Carnosine dipeptidase 2 (CNDP2), Chlorocebus sabaeus

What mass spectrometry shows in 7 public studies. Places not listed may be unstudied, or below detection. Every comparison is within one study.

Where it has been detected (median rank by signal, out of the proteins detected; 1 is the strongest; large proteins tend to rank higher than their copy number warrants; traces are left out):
- COS-7 cells — no. 650 of 7900 (1 study)
- Vero E6 cells (Chlorocebus sabaeus with Severe acute respiratory syndrome coronavirus 2) — no. 540 of 2900 (6 studies, 400 to 1400)
- Vero E6 cells — no. 1500 of 5100 (2 studies, 1300 to 1600)